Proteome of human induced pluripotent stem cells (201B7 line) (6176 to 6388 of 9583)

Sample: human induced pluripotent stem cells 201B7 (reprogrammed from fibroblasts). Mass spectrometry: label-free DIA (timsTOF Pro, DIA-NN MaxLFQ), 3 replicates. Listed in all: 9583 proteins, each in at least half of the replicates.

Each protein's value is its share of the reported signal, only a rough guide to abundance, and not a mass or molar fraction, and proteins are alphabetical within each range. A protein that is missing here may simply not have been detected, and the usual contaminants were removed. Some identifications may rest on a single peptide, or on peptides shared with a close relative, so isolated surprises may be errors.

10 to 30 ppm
- ABCC5, ATP-binding cassette sub-family C member 5
- ABHD17B, Alpha/beta hydrolase domain-containing protein 17B
- ACD, Adrenocortical dysplasia protein homolog
- ADAMTSL1, ADAMTS-like protein 1
- ADAT3, Probable inactive tRNA-specific adenosine deaminase-like protein 3
- AGTRAP, Type-1 angiotensin II receptor-associated protein
- ALG9, Alpha-1,2-mannosyltransferase ALG9
- ANGEL2, Protein angel homolog 2
- ANKRD31, Ankyrin repeat domain-containing protein 31
- ANKRD50, Ankyrin repeat domain-containing protein 50
- ANKRD52, Serine/threonine-protein phosphatase 6 regulatory ankyrin repeat subunit C
- AP5B1, AP-5 complex subunit beta-1
- APBA2, Amyloid-beta A4 precursor protein-binding family A member 2
- ARL2BP, ADP-ribosylation factor-like protein 2-binding protein
- ARSL, Arylsulfatase L
- ATAD5, ATPase family AAA domain-containing protein 5
- ATF6B, Cyclic AMP-dependent transcription factor ATF-6 beta
- ATP1A3, Sodium/potassium-transporting ATPase subunit alpha-3
- ATP2A3, Sarcoplasmic/endoplasmic reticulum calcium ATPase 3
- BAP1, Ubiquitin carboxyl-terminal hydrolase BAP1
- BET1L, BET1-like protein
- BLTP1, Bridge-like lipid transfer protein family member 1
- BLTP2, Bridge-like lipid transfer protein family member 2
- BNIP3, BCL2/adenovirus E1B 19 kDa protein-interacting protein 3
- BRI3, Membrane protein BRI3
- BRSK2, Serine/threonine-protein kinase BRSK2
- C15orf39, Uncharacterized protein C15orf39
- C15orf40, UPF0235 protein C15orf40
- C9orf40, Uncharacterized protein C9orf40
- CABLES1, CDK5 and ABL1 enzyme substrate 1
- CAMLG, Guided entry of tail-anchored proteins factor CAMLG
- CCDC186, Coiled-coil domain-containing protein 186
- CCDC91, Coiled-coil domain-containing protein 91
- CD9, CD9 antigen
- CDC25C, M-phase inducer phosphatase 3
- CDK17, Cyclin-dependent kinase 17
- CDX2, Homeobox protein CDX-2
- CERS1, Ceramide synthase 1
- CLEC16A, Protein CLEC16A
- CMA1, Chymase
- CNTN1, Contactin-1
- COMTD1, Catechol O-methyltransferase domain-containing protein 1
- COQ3, Ubiquinone biosynthesis O-methyltransferase, mitochondrial
- COX15, Heme A synthase COX15
- CSNK1G1, Casein kinase I isoform gamma-1
- CSNK1G3, Casein kinase I isoform gamma-3
- CYREN, Cell cycle regulator of non-homologous end joining
- CYSTM1, Cysteine-rich and transmembrane domain-containing protein 1
- DECR2, Peroxisomal 2,4-dienoyl-CoA reductase [(3E)-enoyl-CoA-producing]
- DENND11, DENN domain-containing protein 11
- DIPK2A, Divergent protein kinase domain 2A
- DIS3L, DIS3-like exonuclease 1
- DNAJC14, DnaJ homolog subfamily C member 14
- DOCK2, Dedicator of cytokinesis protein 2
- DTWD2, tRNA-uridine aminocarboxypropyltransferase 2
- DTX2, Probable E3 ubiquitin-protein ligase DTX2
- DUSP11, RNA/RNP complex-1-interacting phosphatase
- DVL3, Segment polarity protein dishevelled homolog DVL-3
- DYNC2I2, Cytoplasmic dynein 2 intermediate chain 2
- E2F4, Transcription factor E2F4
- EPHA7, Ephrin type-A receptor 7
- EPHB2, Ephrin type-B receptor 2
- EPM2AIP1, EPM2A-interacting protein 1
- ESYT2, Extended synaptotagmin-2
- EXD2, Exonuclease 3'-5' domain-containing protein 2
- EXOG, Nuclease EXOG, mitochondrial
- FAM32A, Protein FAM32A
- FAT1, Protocadherin Fat 1
- FBLN1, Fibulin-1
- FBP1, Fructose-1,6-bisphosphatase 1
- FBXL12, F-box/LRR-repeat protein 12
- FEZ2, Fasciculation and elongation protein zeta-2
- FGD6, FYVE, RhoGEF and PH domain-containing protein 6
- FKBP7, Peptidyl-prolyl cis-trans isomerase FKBP7
- FMN1, Formin-1
- FMNL3, Formin-like protein 3
- FOXK1, Forkhead box protein K1
- GALK2, N-acetylgalactosamine kinase
- GBA2, Non-lysosomal glucosylceramidase
- GCNT1, Beta-1,3-galactosyl-O-glycosyl-glycoprotein beta-1,6-N-acetylglucosaminyltransferase
- GCNT2, N-acetyllactosaminide beta-1,6-N-acetylglucosaminyl-transferase
- GNPTAB, N-acetylglucosamine-1-phosphotransferase subunits alpha/beta
- GON7, EKC/KEOPS complex subunit GON7
- GPATCH1, G patch domain-containing protein 1
- GPBP1, Vasculin
- GPD1L, Glycerol-3-phosphate dehydrogenase 1-like protein
- GPRASP3, G protein-coupled receptor associated sorting protein 3
- ID3, DNA-binding protein inhibitor ID-3
- IDO1, Indoleamine 2,3-dioxygenase 1
- IFT46, Intraflagellar transport protein 46 homolog
- IGLON5, IgLON family member 5
- IGSF21, Immunoglobulin superfamily member 21
- IL18R1, Interleukin-18 receptor 1
- ING3, Inhibitor of growth protein 3
- ING4, Inhibitor of growth protein 4
- INO80, Chromatin-remodeling ATPase INO80
- INSR, Insulin receptor
- IRS2, Insulin receptor substrate 2
- ITGA2, Integrin alpha-2
- JMJD7, Bifunctional peptidase and (3S)-lysyl hydroxylase JMJD7
- JMJD8, JmjC domain-containing protein 8
- KIF4B, Chromosome-associated kinesin KIF4B
- KIN, DNA/RNA-binding protein KIN17
- KLHL26, Kelch-like protein 26
- KLHL42, Kelch-like protein 42
- MAPKAP1, Target of rapamycin complex 2 subunit MAPKAP1
- MARS2, Methionine--tRNA ligase, mitochondrial
- MBIP, MAP3K12-binding inhibitory protein 1
- MBLAC2, Acyl-coenzyme A thioesterase MBLAC2
- MCM8, DNA helicase MCM8
- MEF2D, Myocyte-specific enhancer factor 2D
- METAP2, Methionine aminopeptidase 2
- METTL15, 12S rRNA N(4)-cytidine methyltransferase METTL15
- MFSD3, Major facilitator superfamily domain-containing protein 3
- MMS22L, Protein MMS22-like
- MPP2, MAGUK p55 subfamily member 2
- MTHFR, Methylenetetrahydrofolate reductase (NADPH)
- MTMR10, Myotubularin-related protein 10
- MTMR3, Phosphatidylinositol-3,5-bisphosphate 3-phosphatase MTMR3
- MTRR, Methionine synthase reductase
- MZT2A, Mitotic-spindle organizing protein 2A
- N4BP3, NEDD4-binding protein 3
- NAA38, N-alpha-acetyltransferase 38, NatC auxiliary subunit
- NACA2, Nascent polypeptide-associated complex subunit alpha-2
- NANP, N-acylneuraminate-9-phosphatase
- NCAM1, Neural cell adhesion molecule 1
- NCDN, Neurochondrin
- NCS1, Neuronal calcium sensor 1
- NHSL3, NHS-like protein 3
- NMRAL1, NmrA-like family domain-containing protein 1
- NOS1AP, Carboxyl-terminal PDZ ligand of neuronal nitric oxide synthase protein
- NUDT10, Diphosphoinositol polyphosphate phosphohydrolase 3-alpha
- OSBP2, Oxysterol-binding protein 2
- PAIP1, Polyadenylate-binding protein-interacting protein 1
- PALM, Paralemmin-1
- PANK3, Pantothenate kinase 3
- PARVB, Beta-parvin
- PCBP3, Poly(rC)-binding protein 3
- PCDHGA6, Protocadherin gamma-A6
- PDCD7, Programmed cell death protein 7
- PEX16, Peroxisomal membrane protein PEX16
- PFKFB4, 6-phosphofructo-2-kinase/fructose-2,6-bisphosphatase 4
- PHYHIP, Phytanoyl-CoA hydroxylase-interacting protein
- PIAS3, E3 SUMO-protein ligase PIAS3
- PIK3C2B, Phosphatidylinositol 4-phosphate 3-kinase C2 domain-containing subunit beta
- PIP5K1C, Phosphatidylinositol 4-phosphate 5-kinase type-1 gamma
- PLCL2, Inactive phospholipase C-like protein 2
- PLEKHS1, Pleckstrin homology domain-containing family S member 1
- PRDM11, PR domain-containing protein 11
- PRSS8, Prostasin
- PTRH1, Peptidyl-tRNA hydrolase
- PUS10, tRNA pseudouridine synthase Pus10
- RAB11FIP3, Rab11 family-interacting protein 3
- RAB3IP, Rab-3A-interacting protein
- RAD51C, DNA repair protein RAD51 homolog 3
- REPS2, RalBP1-associated Eps domain-containing protein 2
- RETREG2, Reticulophagy regulator 2
- RFLNB, Refilin-B
- RIC8B, Chaperone Ric-8B
- RND2, Rho-related GTP-binding protein RhoN
- SASH1, SAM and SH3 domain-containing protein 1
- SDC1, Syndecan-1
- SELENOO, Protein adenylyltransferase SelO, mitochondrial
- SENP1, Sentrin-specific protease 1
- SESTD1, SEC14 domain and spectrin repeat-containing protein 1
- SH3BGRL2, SH3 domain-binding glutamic acid-rich-like protein 2
- SIGIRR, Single Ig IL-1-related receptor
- SKI, Ski oncogene
- SLC19A1, Reduced folate transporter
- SLC25A29, Mitochondrial basic amino acids transporter
- SLC2A8, Solute carrier family 2, facilitated glucose transporter member 8
- SMPD4, Sphingomyelin phosphodiesterase 4
- SPICE1, Spindle and centriole-associated protein 1
- SPRY4, Protein sprouty homolog 4
- SSH3, Protein phosphatase Slingshot homolog 3
- STIM2, Stromal interaction molecule 2
- STRN3, Striatin-3
- SUV39H2, Histone-lysine N-methyltransferase SUV39H2
- SYNJ2, Synaptojanin-2
- TAOK2, Serine/threonine-protein kinase TAO2
- TBC1D7, TBC1 domain family member 7
- TCF4, Transcription factor 4
- TDG, G/T mismatch-specific thymine DNA glycosylase
- TENT5B, Terminal nucleotidyltransferase 5B
- TESC, Calcineurin B homologous protein 3
- TEX30, Testis-expressed protein 30
- TFCP2, Alpha-globin transcription factor CP2
- THBS1, Thrombospondin-1
- THEMIS2, Protein THEMIS2
- TINF2, TERF1-interacting nuclear factor 2
- TJAP1, Tight junction-associated protein 1
- TMEFF1, Tomoregulin-1
- TMEM89, Transmembrane protein 89
- TMPRSS2, Transmembrane protease serine 2
- TNFRSF10B, Tumor necrosis factor receptor superfamily member 10B
- TRDMT1, tRNA (cytosine(38)-C(5))-methyltransferase
- TTLL4, Tubulin monoglutamylase TTLL4
- UNC119, Protein unc-119 homolog A
- URI1, Unconventional prefoldin RPB5 interactor 1
- USF1, Upstream stimulatory factor 1
- USP1, Ubiquitin carboxyl-terminal hydrolase 1
- VPS37B, Vacuolar protein sorting-associated protein 37B
- XPR1, Solute carrier family 53 member 1
- YAE1, Protein YAE1 homolog
- YIF1A, Protein YIF1A
- ZBTB43, Zinc finger and BTB domain-containing protein 43
- ZBTB48, Zinc finger and BTB domain-containing protein 48
- ZFX, Zinc finger X-chromosomal protein
- ZNF131, Zinc finger protein 131
- ZNF3, Zinc finger protein 3
- ZNF384, Zinc finger protein 384
- ZNF507, Zinc finger protein 507
- ZNRF1, E3 ubiquitin-protein ligase ZNRF1